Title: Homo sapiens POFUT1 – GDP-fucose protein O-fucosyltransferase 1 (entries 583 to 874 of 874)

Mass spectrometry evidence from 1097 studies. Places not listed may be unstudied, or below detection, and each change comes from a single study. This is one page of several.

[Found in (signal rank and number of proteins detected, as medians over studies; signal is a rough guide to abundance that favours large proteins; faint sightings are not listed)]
- ALL-SIL cells | rank 2100 of 3300 (1 study)
- MOLT-4 cells | rank 2700 of 5600 (2 studies, 2400 to 2900)
- SQ20B cells | rank 2000 of 3200 (1 study)
- trophectoderm stem cells | rank 2000 of 3000 (1 study)
- leukemic stem/progenitor cells | rank 3200 of 7800 (1 study)
- heart left ventricle | rank 2700 of 5500 (3 studies, 1400 to 3000)
- HGEK-16 gingival keratinocytes (Homo sapiens with Aggregatibacter actinomycetemcomitans) | rank 2100 of 3300 (1 study)
- NT2-D1 cells | rank 2600 of 5000 (1 study)
- MCF7 and T47D cells | rank 3100 of 7400 (1 study)
- stem cell-derived cerebral organoids | rank 2700 of 5600 (1 study)
- cardiac microtissue | rank 2100 of 3300 (1 study)
- skin | rank 2400 of 4200 (4 studies, 1900 to 3200)
- kidney | rank 2100 of 3200 (3 studies, 1100 to 3200)
- CD4+ T cells | rank 3200 of 7700 (2 studies, 3100 to 3400)
- iPSC-derived macrophages | rank 3100 of 7200 (2 studies, 2700 to 3600)
- naive pluripotent stem cells | rank 2400 of 4300 (1 study)
- SUP-T1 cells | rank 2100 of 3100 (1 study)
- HGEK-16 gingival keratinocytes (Homo sapiens with Aggregatibacter aphrophilus) | rank 2100 of 3300 (1 study)
- breast | rank 3000 of 6600 (2 studies, 2600 to 3500)
- iPSC-derived cortical neurons | rank 2800 of 5500 (2 studies, 2300 to 3200)
- induced hepatocytes | rank 2900 of 5900 (1 study)
- mammary epithelial and breast cancer cell lines | rank 2500 of 4300 (1 study)
- UPMD2 cells | rank 2100 of 3200 (1 study)
- bile duct | rank 2600 of 4600 (1 study)
- iPSC-derived retinal pigment epithelium | rank 3300 of 7600 (1 study)
- T-ALL cells | rank 3300 of 7500 (1 study)
- mesangial cells | rank 3200 of 6800 (1 study)
- blood neutrophils | rank 2500 of 4300 (5 studies, 1500 to 2600)
- HCT-15 cells | rank 2900 of 5900 (2 studies, 2400 to 3500)
- K029A cells | rank 3100 of 6600 (1 study)
- LM2 cells | rank 3300 of 7400 (1 study)
- neuroepithelial stem cells | rank 2200 of 3200 (1 study)
- femoral artery | rank 2300 of 3600 (1 study)
- HEK293A cells | rank 2600 of 4400 (1 study)
- kidney cortex | rank 2700 of 4600 (2 studies, 2000 to 3300)
- stem cell-derived islets | rank 2700 of 4700 (1 study)
- HSB-2 cells | rank 2300 of 3300 (1 study)
- medulloblastoma | rank 3400 of 7700 (2 studies, 2300 to 4600)
- peripheral blood mononuclear cells | rank 3100 of 6100 (4 studies, 2500 to 4400)
- naive T cells | rank 2900 of 5400 (1 study)
- skull bone marrow | rank 2600 of 4300 (1 study)
- nasal epithelium ALI culture (Homo sapiens with Severe acute respiratory syndrome coronavirus 2) | rank 2600 of 4300 (1 study)
- memory T cells | rank 2900 of 5500 (1 study)
- GP2d cells | rank 3100 of 6200 (1 study)
- induced neurons | rank 3500 of 7600 (3 studies, 2000 to 4400)
- right atrial appendage | rank 2500 of 3900 (1 study)
- PEER cells | rank 2300 of 3400 (1 study)
- exocrine pancreas parenchyma | rank 3100 of 5900 (1 study)
- enteroids | rank 3200 of 6300 (1 study)
- intestinal epithelial cell monolayers | rank 3000 of 5500 (1 study)
- Jurkat cells | rank 3300 of 6800 (11 studies, middle half 2700 to 3800)
- pelvis bone marrow | rank 3000 of 5500 (1 study)
- TIG-3 cells | rank 3300 of 6700 (1 study)
- pancreatic cancer cell lines | rank 2400 of 3500 (1 study)
- soleus muscle | rank 2800 of 4700 (2 studies, 1800 to 3800)
- nasal epithelium ALI culture | rank 2700 of 4300 (1 study)
- NALM-6 cells | rank 3700 of 8100 (1 study)
- CD34+ bone marrow cells | rank 2600 of 4100 (1 study)
- jejunal mucosa | rank 3300 of 6400 (1 study)
- pluripotent stem cells | rank 3100 of 5600 (1 study)
- breast tumor | rank 2900 of 4900 (3 studies, 950 to 3500)
- iPSC-derived cardiomyocyte differentiation culture | rank 2800 of 4400 (1 study)
- ES-2 cells | rank 3000 of 4800 (1 study)
- A1847 cells | rank 2800 of 4400 (1 study)
- colon goblet cells | rank 3500 of 6800 (1 study)
- cerebellum | rank 2700 of 3900 (1 study)
- high-grade glioma | rank 2900 of 4600 (1 study)
- mobilized peripheral blood CD34+ cells | rank 3900 of 8300 (1 study)
- KCNR cells | rank 4000 of 8700 (1 study)
- Flp-In T-REx 293 cells | rank 3900 of 8300 (1 study)
- Mast97 cells | rank 4000 of 8700 (1 study)
- CD4+CCR6+ T cells | rank 3100 of 5000 (1 study)
- pleura | rank 3200 of 5500 (1 study)
- ovarian carcinoma | rank 2900 of 4400 (1 study)
- hippocampus | rank 2800 of 4100 (1 study)
- SCC13 cells | rank 2900 of 4400 (1 study)
- skin-derived mast cells | rank 2800 of 4100 (1 study)
- pancreatic stroma | rank 3300 of 5300 (1 study)
- temporal cortex | rank 3300 of 5300 (1 study)
- midbrain organoids | rank 3500 of 6300 (1 study)
- MAST109 cells | rank 4200 of 8700 (1 study)
- vertebra bone marrow | rank 3300 of 5400 (1 study)
- pancreatic neuroendocrine neoplasm | rank 3800 of 7000 (1 study)
- transplanted colon organoids | rank 3700 of 6700 (1 study)
- pelvis | rank 3400 of 5400 (1 study)
- mammary xenograft tumor (Homo sapiens with Mus musculus) | rank 4100 of 8100 (1 study)
- proximal tubular epithelial cells | rank 3600 of 6400 (1 study)
- iPSC-derived dopaminergic neurons | rank 4400 of 8800 (1 study)
- frontal cortex | rank 3500 of 5500 (2 studies, 2800 to 4300)
- craniopharyngioma | rank 3400 of 5300 (1 study)
- tonsil | rank 3400 of 5000 (1 study)
- liver spheroids | rank 3700 of 5900 (1 study)
- aortic smooth muscle cells | rank 3500 of 5300 (1 study)
- SK-BR-3 cells | rank 3600 of 5600 (1 study)
- IGROV1 cells | rank 3500 of 5200 (1 study)
- CaOV3 cells | rank 3500 of 5000 (1 study)
- vertebra | rank 3700 of 5700 (1 study)
- medulloblastoma tumor | rank 4600 of 8300 (1 study)
- tumor | rank 4000 of 6200 (1 study)
- hippocampal graft (Homo sapiens with Mus musculus) | rank 4500 of 7600 (1 study)
- colon organoids | rank 4500 of 7500 (1 study)
- cerebral cortex | rank 4100 of 6200 (2 studies, 3700 to 4600)
- kidney tubulointerstitium | rank 4400 of 6800 (1 study)
- embryoid bodies | rank 4700 of 7200 (1 study)
- jejunal enteroids | rank 4700 of 6700 (1 study)
- prefrontal cortex | rank 5900 of 8500 (1 study)

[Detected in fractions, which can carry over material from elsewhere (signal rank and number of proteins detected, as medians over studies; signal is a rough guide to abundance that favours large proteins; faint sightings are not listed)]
- Caco-2 cells, culture medium | rank 150 of 2200 (1 study)
- H1650 cells, culture medium | rank 150 of 730 (1 study)
- glioblastoma cells, mitochondria-associated membranes | rank 480 of 7500 (1 study)
- K562 cells, mitochondria | rank 400 of 3100 (1 study)
- SW480 cells, culture medium | rank 520 of 5100 (1 study)
- SW1573 cells, culture medium | rank 290 of 970 (1 study)
- HEK293T cells, lysosomes | rank 490 of 2700 (1 study)
- IMR-90 cells, soluble fraction | rank 830 of 7100 (1 study)
- K562 cells, mitochondria soluble fraction | rank 470 of 2200 (1 study)
- engineered vascular tissue, soluble extract | rank 960 of 8100 (1 study)
- PC-3 cells, membranes | rank 730 of 4600 (1 study)
- metastatic melanoma tissue, extracellular vesicles | rank 870 of 6000 (1 study)
- engineered vascular tissue, ECM-enriched extract (guanidine) | rank 1000 of 7800 (1 study)
- fibroblasts, culture medium | rank 510 of 1700 (1 study)
- HEK293T cells, REEP5-positive ER membrane vesicles | rank 750 of 3700 (1 study)
- pancreatic ductal adenocarcinoma cells, secretome | rank 720 of 3100 (1 study)
- bone marrow mesenchymal stromal cells, culture medium | rank 580 of 1900 (1 study)
- kidney organoids, cellular fraction | rank 870 of 4100 (1 study)
- HEK293T cells, mitochondria | rank 780 of 2900 (1 study)
- HEK293 cells, soluble fraction | rank 940 of 4200 (1 study)
- HEK293T cells, microsomes | rank 1100 of 5600 (1 study)
- liver, microsomes | rank 920 of 3800 (1 study)
- fibroblasts, organelles | rank 1200 of 6700 (1 study)
- A549 cells, early endosomes (Homo sapiens with Influenza A virus) | rank 1300 of 7400 (1 study)
- fibroblasts, organelles (Homo sapiens with Murine respirovirus) | rank 1300 of 6700 (1 study)
- NGP cells, plasma membrane | rank 1200 of 5500 (1 study)
- SH-SY5Y cells, plasma membrane | rank 1200 of 4600 (1 study)
- U2OS cells, mitochondrial membranes | rank 1000 of 3600 (1 study)
- NB-EBC1 cells, plasma membrane | rank 1200 of 5000 (1 study)
- retinal pigment epithelium, mitochondria-enriched fraction | rank 1100 of 4100 (1 study)
- SK-N-BE(2)-C cells, plasma membrane | rank 1300 of 4900 (1 study)
- A549 cells, late endosomes (Homo sapiens with Influenza A virus) | rank 1500 of 7200 (1 study)
- neuroblastoma xenograft, plasma membrane | rank 1200 of 4400 (1 study)
- SK-N-AS cells, plasma membrane | rank 1300 of 4400 (1 study)
- LS1034 cells, culture medium | rank 1500 of 5700 (1 study)
- HEK293 cells, mitochondria | rank 1600 of 6900 (3 studies, 1100 to 1700)
- fibroblasts, nucleus (Homo sapiens with Murine respirovirus) | rank 1700 of 6600 (1 study)
- fibroblasts, nucleus | rank 1700 of 6600 (1 study)
- HEK293F cells, cytoplasm | rank 1700 of 5700 (1 study)

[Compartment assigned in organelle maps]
- endoplasmic reticulum | U2OS cells, Flp-In 293 cells, MRC-5 cells, fibroblasts, HFFF2 cells, liver, HEK293 cells, SGBS adipocytes, THP-1 cells, iNeurons, CFBE41o- cells, A549 cells

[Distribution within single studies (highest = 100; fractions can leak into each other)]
- thyroid cancer cells 100, central nervous system cancer cell lines 100, bone cancer cell lines 82, skin cancer cell lines 81, down to haematopoietic and lymphoid cancer cell lines 42
- HCC1569 cells 100, BT-549 cells 68, HCC1937 cells 60, HCC70 cells 48, down to HCC1954 cells 41
- HCC38 cells 100, HCC1143 cells 70, MDA-MB-157 cells 62, T47D cells 59, down to MCF7 cells 38
- hepatocytes 100, hepatic stellate cells 19, liver sinusoidal endothelial cells 17, Kupffer cells 14
- foreskin fibroblasts 100, embryoid bodies 56, induced pluripotent stem cells 42
- foreskin fibroblasts 100, embryoid bodies 65, embryonic stem cells 51
- U-937 cells 100, HL-60 cells 52, NB4 cells 48, MM1 cells 44, down to RS4;11 cells 21
- SK-MEL-3 cells 100, RPMI-7951 cells 100, SK-MEL-1 cells 41, A375 cells 37, down to SH-4 cells 32
- foreskin fibroblasts 100, 2102Ep cells 58, embryonic stem cells 19
- iPSC-derived endothelial cells 100, HUVEC 87, induced pluripotent stem cells 40
- SK-N-AS cells 100, CAL-33 cells 79, HEK293T cells 50, Jurkat cells 33
- adipocytes 100, white adipose tissue 59, stromal vascular fraction 48
- RPE1 cells 100, U2OS cells 91, HEK293T cells 63, HCT116 cells 40
- HLF cells 100, SNU-182 cells 85, HLE cells 77, PLC/PRF/5 cells 70, down to PH5CH hepatocytes 35
- NCI-H2030 cells 100, BLM cells 91, A431 cells 78, SK-MEL-2 cells 71, down to Jurkat cells 23
- PANC-1 cells 100, AsPC-1 cells 90, MIA PaCa-2 cells 78, SW1990 cells 64, down to HPAC cells 53
- GAMG cells 100, HepG2 cells 88, U2OS cells 64, LNCaP cells 63, down to Jurkat cells 17
- HLF cells 100, SNU-182 cells 85, HLE cells 78, PLC/PRF/5 cells 70, down to PH5CH-LTm cells 24
- GIN31 cells membranes 100, GIN8 cells membranes 79, GIN28 cells membranes 38, astrocytes membranes 22
- PANC-1 cells 100, PANC-1 and stellate cell co-culture 85, pancreatic stellate cells 25
- PANC-1 cells 100, PANC-1 and stellate cell co-culture 87, pancreatic stellate cells 24
- KURAMOCHI cells 100, OVSAHO cells 89, JHOC-5 cells 65, ES-2 cells 54, down to IGROV1 cells 34
- fractions of neural stem cells: cytosol 100, whole 77, nucleus 34
- MOLM-16 cells 100, K562 cells 60, NOMO-1 cells 48
- fractions of HEK293T cells: REEP5-positive ER membrane vesicles 100, microsomes 24, whole 13
- fractions of HEK293T cells: SEC61b-positive ER membrane vesicles 100, microsomes 94, whole 31
- fractions of MDA-MB-231 cells: motile vesicles 100, large extracellular vesicles 49, blebbisomes 39, small extracellular vesicles 3

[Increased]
- human 22Rv1 prostate cancer cells | PeS-9 (4 µM, 48 h) vs DMSO vehicle | 1.9× (n=3)
- adrenal gland tissue from children | adrenocortical tumour vs normal adrenal tissue | 1.8× (n=32)
- sorted CD14++CD16- classical blood monocytes of adults | ARDS vs healthy control | 3.3× (n=4)
- human BT-549 breast cancer cells vs human MCF-10A breast epithelial cells | BT-549 triple-negative breast cancer cells vs non-tumorigenic MCF-10A cells | 3.2× (n=9)
- formalin-fixed paraffin-embedded tissue from colorectal cancer patients | primary colorectal cancer tumour vs normal colon tissue | 1.7× (n=16)
- colon tissue of patients with metastatic colorectal cancer | primary colorectal carcinoma vs normal adjacent mucosa | 2.6× (n=4)
- cultured human cells (FamC set) | Torin plus ATR inhibitor vs Torin alone | 1.4× (n=4)
- cultured human cells | FBL knockdown vs scrambled control, 96 h | 1.4× (n=3)
- embryoid bodies differentiated from human hi12 iPSCs vs human hi12 induced pluripotent stem cells | embryoid bodies vs iPSCs | 1.3× (n=3)
- human HEK293 Flp-In T-REx cells | ATP5MG-tFT expression vs no fusion protein | 2× (n=4)
- human HEK293T cells | cysteine-free medium vs complete medium (24 h) | 1.8× (n=4)
- human HEK293T cells | MG132 vs DMSO in cysteine-free medium | 2.5× (n=4)
- human HEK293T cells | MLN4924 vs DMSO in cysteine-free medium | 2.5× (n=4)
- hepatic progenitor cells (day 9 of differentiation) derived from human embryonic stem cells | HNF4A SUMO consensus motif mutant (K365R, D367A) vs wild type, at day 9 | 1.6× (n=4)
- human HMC3 microglial cells | narciclasine (24 h) vs DMSO | 1.5× (n=3)
- human HMC3 microglial cells | Torin2 (24 h) vs DMSO | 1.6× (n=3)
- NP-40-insoluble fraction of human IMR90 lung fibroblasts | replicative senescent vs proliferative | 2.2× (n=4)
- NP-40-insoluble fraction of human IMR90 lung fibroblasts | replicative senescent vs proliferative, both ATP-supplemented | 1.8× (n=4)
- human hiPSC-derived Ngn2-induced neurons vs human hiPSCs | Ngn2-induced neurons (18 days) vs hiPSCs | 3.3× (n=2)
- H9 human embryonic stem cells differentiating into induced neurons by NGN2 induction | day 8 vs day 0 of neuronal differentiation | 1.4× (n=2)
- day-12 induced neurons derived from human H9 embryonic stem cells | FAM134A/B/C, TEX264 and CCPG1 quintuple knockout vs wild type | 1.4× (n=3)
- day-12 induced neurons derived from human H9 embryonic stem cells | ATG12 knockout vs wild type | 1.4× (n=3)
- human H9 embryonic stem cell-derived induced neurons at day 20 of differentiation | ATG12 knockout vs wild type | 1.6× (n=4)
- human H9 embryonic stem cell-derived induced neurons at day 20 of differentiation | penta ER-phagy receptor knockout vs wild type | 1.5× (n=4)
- small extracellular vesicles from the supernatant of human iPSC-derived astrocytes | JC polyomavirus infection (day 21) vs mock infection | 1.7× (n=4)
- small extracellular vesicles from the supernatant of human iPSC-derived astrocytes | JC polyomavirus infection (day 28) vs mock infection | 1.7× (n=4)
- human iPSC-derived cardiomyocytes | TGFb (5 ng/mL) vs saline control | quantified only in TGFb (n=4)
- human iPSC-derived endothelial cells vs human induced pluripotent stem cells | iPSC-derived endothelial cells (day 21) vs undifferentiated iPSCs | 2.6× (n=3)
- human induced pluripotent stem cells differentiated into keratinocytes in culture | day 17 of differentiation vs day 0 | 1.6× (n=5)
- human Ff-I01 iPSCs differentiated into hepatocyte-like cells in 2D culture | day 4 of differentiation vs day 0 iPSCs | 1.8× (n=2)
- human Ff-I01 iPSCs differentiated into hepatocyte-like cells in 2D culture | day 7 of differentiation vs day 0 iPSCs | 3× (n=3)
- human Ff-I01 iPSCs differentiated into hepatocyte-like cells in 2D culture | day 9 of differentiation vs day 0 iPSCs | 2.4× (n=3)
- human Ff-I01 iPSCs differentiated into hepatocyte-like cells in 2D culture | day 11 of differentiation vs day 0 iPSCs | 2.7× (n=3); this study has 3 more such comparisons
- human K029A melanoma cells | chronic BRAF-inhibitor resistant vs parental, both DMSO-treated | 1.4× (n=3)
- fresh-frozen tumour tissue from patients with liver or bile duct cancers | hepatocellular carcinoma vs intrahepatic cholangiocarcinoma on normal liver | 2.9× (n=6)
- liver tissue of patients with metastatic colorectal cancer vs colon tissue of patients with metastatic colorectal cancer | liver metastasis vs normal adjacent colon mucosa | 2.7× (n=4)
- human MDA-MB-231 breast cancer cells | palbociclib (7 days) vs DMSO, in serum-containing medium | 1.3× (n=2)
- human MDA-MB-231 breast cancer cells | palbociclib (7 days) vs DMSO, serum-free medium for the last 24 h | 1.5× (n=3)
- human MDA-MB-231 breast cancer cells vs human MCF-10A breast epithelial cells | MDA-MB-231 triple-negative breast cancer cells vs non-tumorigenic MCF-10A cells | 1.8× (n=9)
- human MM.1S multiple myeloma cells | E14 (1 µM, 18 h) vs DMSO | 1.8× (n=4)
- 3D neural stem cell spheroids derived from human SBAD2 iPSCs by neural induction vs human SBAD2 induced pluripotent stem cells | day 21 neural stem cells vs day 0 iPSCs | 1.6× (n=5)
- human ReNcell neural stem cells differentiated into neurons | day 18 vs day 0 of neuronal induction, 2D culture | 1.3× (n=2)
- human ReNcell neural stem cells differentiated into neurons | day 8 vs day 0 of neuronal induction, 3D culture | 1.3× (n=2)
- human ReNcell neural stem cells differentiated into neurons | day 18 vs day 0 of neuronal induction, 3D culture | 1.5× (n=2)
- human SEM B-cell acute lymphoblastic leukemia cells carrying an auxin-inducible degron on CTCF | CTCF degradation by IAA (48 h) vs untreated | 2.4× (n=3)
- human SH-SY5Y neuroblastoma cells | differentiation for 10 days vs undifferentiated, wild type | 1.6× (n=3)
- patient-derived SU-DIPGXIII diffuse midline glioma cells | FB23-2 (8 µM, 24 h) vs DMSO | 1.9× (n=3)
- human SW620 colorectal cancer cells | oxaliplatin vs untreated, both with OGT knockdown | 2.2× (n=3)
- in vitro stimulated primary human T cells | chronic vs acute stimulation at day 6 | 1.6× (n=3)
- in vitro stimulated primary human T cells | chronic vs acute stimulation at day 8 | 2.1× (n=3)
- formalin-fixed paraffin-embedded testis biopsies from men with azoospermia | Sertoli cell only syndrome vs obstructive azoospermia with normal spermatogenesis | 1.8× (n=9)
- undifferentiated human THP-1 monocytic cells | 20 nm ammonium gold nanoparticles (15 µg/mL, 24 h) vs untreated | 1.5× (n=3)
- human THP-1 cells | Semliki Forest virus infection vs mock | 1.6× (n=4)
- PMA-differentiated human THP-1 macrophages | MVA infection (12 h) vs mock-infected (12 h) | 1.4× (n=2)
- PMA-differentiated human THP-1 macrophages | MVA infection with cytosine arabinoside (12 h) vs mock-infected (12 h) | 1.4× (n=2)
- human naive pluripotent stem cells differentiated in 2D culture toward trophectoderm | 2% DMSO vs N2B27 medium without DMSO | 1.5×

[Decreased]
- human 22Rv1 prostate cancer cells vs human RWPE-1 benign prostate epithelial cells | 22Rv1 prostate cancer cells vs benign RWPE-1 cells, both in MEM | 1.6× (n=3)
- migrasomes purified from human 786-O renal carcinoma cells | ITM2B knockdown vs control | 1.5× (n=3)
- human A1847 ovarian cancer cells | thalidomide-degrader-resistant vs parental | 2.1× (n=4)
- human A673 Ewing sarcoma cells | 3D culture vs 2D adherent culture, control shGFP cells | 1.3× (n=3)
- cultured human cells (FamC set) | Torin vs DMSO | 1.4× (n=4)
- human neural stem cells differentiated in culture for 14 days vs human neural stem cells in culture | 14 days of differentiation (PBS) vs undifferentiated | 1.6× (n=3)
- FACS-sorted erythroid cells from in vitro differentiation of human CD34+ hematopoietic stem and progenitor cells | orthochromatic stage vs polychromatophilic stage | 1.9× (n=4)
- human HT-29 colorectal adenocarcinoma cells | 50 µM mitragynine (24 h) vs DMSO vehicle | 1.6× (n=5)
- human Huh7.5 hepatoma cells transduced with lentivirus | dengue virus 2 infection vs mock, in empty-vector control cells | 1.9× (n=5)
- human iPSC-derived cells carrying doxycycline-inducible NGN2, cultured feeder-free | day 7 of neuronal induction vs undifferentiated iPSCs | 1.8× (n=3)
- human iPSC-derived cells carrying doxycycline-inducible NGN2, cultured feeder-free | day 14 of neuronal induction vs undifferentiated iPSCs | 1.8× (n=3)
- human induced pluripotent stem cells 201B7 vs human dermal fibroblasts HDF1388 in culture | iPSC 201B7 vs parental dermal fibroblasts | 2× (n=3)
- human KOLF2.1J iPSCs differentiated into neurons in culture | day 10 of neuronal differentiation vs undifferentiated iPSCs | 1.5× (n=5)
- human KOLF2.1J iPSCs differentiated into neurons in culture | day 21 of neuronal differentiation vs undifferentiated iPSCs | 1.6× (n=5)
- human KOLF2.1J iPSCs differentiated into neurons in culture | day 28 of neuronal differentiation vs undifferentiated iPSCs | 1.6× (n=5)
- human K562 leukemia cells | CDS2 knockout vs control sgRNA | 1.6× (n=4)
- formalin-fixed paraffin-embedded liver tissue from patients with hepatocellular carcinoma | lymphocyte-rich hepatocellular carcinoma vs adjacent normal tissue | 1.6× (n=13)
- RIPA-soluble protein fraction of human liver tissue | severe alcohol-related hepatitis vs healthy liver | 1.7× (n=11)
- distant normal liver tissue (>5 cm from tumour edge) of hepatocellular carcinoma patients | recurrence vs non-recurrence of hepatocellular carcinoma | 1.4× (n=3)
- human MCF-7 breast cancer cells | FGF2 (24 h) vs control | 1.6× (n=3)
- human MDA-MB-231 triple-negative breast cancer cells | radioresistant vs parental (radiosensitive) | 1.6× (n=3)
- human MDA-MB-435 cells | CPYPP (10 µM, 24 h) vs untreated | 2.1× (n=2)
- neurons differentiated from human pluripotent stem cells | fragile X syndrome vs control | 2.8× (n=4)
- human POE Ewing sarcoma cells with doxycycline-inducible EWSR1-FLI1 shRNA | doxycycline-induced EWSR1-FLI1 knockdown vs untreated | 1.8× (n=3)
- in vitro differentiated human SGBS adipocytes | 10 µM TBBPA vs DMSO (8 days) | 2.5× (n=4)

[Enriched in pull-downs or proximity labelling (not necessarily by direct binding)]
- anti-HA pull-downs of ER-enriched post-mitochondrial fractions from human A549 cells | calnexin-HA pull-down vs untagged-cell pull-down, mock-infected | quantified only in CNX-HA mock (n=6)
- anti-HA Lyso-IP from human ARPE19 cells | TMEM192-HA Lyso-IP of wild type cells vs cells without HA tag | 2.1× (n=4)
- streptavidin pull-downs of biotinylated proteins from human HEK293T cells transiently expressing APEX2 fusion proteins | GPER1-APEX2 proximity labelling vs APEX2-NES control | quantified only in GPER1-APEX2 (n=3)
- streptavidin pull-downs of biotinylated proteins from human HEK293T cells transiently expressing APEX2 fusion proteins | GPER1-APEX2 with estradiol vs APEX2-NES control | quantified only in GPER1-APEX2 + E2 (n=3)
- human HEK293T cells expressing EMC3-mScarlet epitope-tag constructs | ER-tag anti-HA IP vs control-tag IP | 31× (n=3)
- streptavidin pull-downs of cell-surface proximity-labelled human MEL562 melanoma cells | TLR7 probe vs IgG control | 8× (n=3)
- streptavidin pull-downs from human RCC4 clear cell renal carcinoma cells expressing TurboID fusions | HILPDA-TurboID pull-down vs NES-TurboID pull-down | quantified only in HILPDA bait (n=2)
- immunoprecipitates from human U2OS cells | anti-SUMO2/3 IP vs control IgG IP, in SENP3 knockout cells | 2.4× (n=3)

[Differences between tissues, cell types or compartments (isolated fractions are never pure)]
- Homo sapiens | embryonal carcinoma cells vs foreskin fibroblasts | 1.6× lower (n=3)
- Homo sapiens | primary adipocytes vs stromal vascular fraction | 2.1× higher (n=7)
- extracellular vesicles isolated by density gradient from postmortem brain tissue of individuals with Alzheimer's disease | density fraction 7 (mitochondria-enriched EVs) vs fraction 4 (endo-lysosomal-enriched EVs) | 1.8× higher (n=8)
- cortical brain tissue of healthy adult humans | isolated cerebral vessels vs bulk cortical tissue | 3.2× higher (n=4)
- Homo sapiens cultured cells | nucleus vs cytoplasm in mock-infected cells | 5.9× lower (n=4)
- Homo sapiens | cultured fibroblasts vs cultured keratinocytes | 4.6× higher (n=5)
- conditioned medium of human DiFi colorectal cancer cells | supermeres vs extracellular vesicle pellet, 2D culture | quantified only in Supermere 2D (n=3)
- conditioned medium of human DiFi colorectal cancer cells | supermeres vs extracellular vesicle pellet, 3D culture | 6.3× higher (n=3)
- Homo sapiens | embryonic stem cells vs foreskin fibroblasts | 4.5× lower (n=3)
- laser-microdissected epithelial cells from human fallopian tube lesions and high-grade serous carcinoma | FOXJ1-positive vs FOXJ1-negative epithelium | 2.1× lower (n=25)
- Homo sapiens | fibroblasts vs embryonic stem cells | 2.8× higher (n=3)
- Homo sapiens | fibroblasts vs iPSCs | 2.4× higher (n=3)
- Homo sapiens | foreskin fibroblasts vs H9 embryonic stem cells | 2× higher (n=3)
- Homo sapiens | foreskin fibroblasts vs HS980 embryonic stem cells | 1.6× higher (n=3)
- Homo sapiens HEK293F cells | nuclear fraction vs cytoplasmic fraction | 5.1× lower (n=4)
- human HEK293T cells expressing cleavable epitope-tagged REEP5 | microsomes vs cell lysate | 1.8× higher (n=3)
- human HEK293T cells expressing cleavable epitope-tagged SEC61b | microsomes vs cell lysate | 3× higher (n=3)
- Homo sapiens | hepatic stellate cells vs hepatocytes | 5.2× lower (n=3)
- Homo sapiens | HepG2 cells vs PH5CH hepatocytes | 1.8× higher (n=3)
- Homo sapiens | HLE cells vs PH5CH hepatocytes | 2.2× higher (n=3)
- Homo sapiens | Huh-7 Lunet hepatoma cells vs HEK293 cells | 1.5× higher (n=4)
- Homo sapiens | HUVECs vs iPSCs | 2.2× higher (n=3)
- Homo sapiens | hiPS cells vs HEK293 cells, both carrying inducible KRAB-dCas9 | 2.3× lower (n=3)
- Homo sapiens | KURAMOCHI vs NIHOVCAR3 cells | 2.8× higher (n=6)
- Homo sapiens | KURAMOCHI vs CAOV3 cells | 2.6× higher (n=6)
- Homo sapiens | liver sinusoidal endothelial cells vs hepatocytes | 5.8× lower (n=3)
- extracellular vesicles from human MDA-MB-231 breast cancer cells | MoVes vs small EVs | 31× higher (n=3)
- human neural stem cells | nucleus vs whole cell input | 2.3× lower (n=4)
- human neural stem cells | nucleus vs cytosol | 2.9× lower (n=4)
- Homo sapiens trophectoderm stem cells | extruded nanovesicles vs whole cell lysate | 4.5× higher (n=5)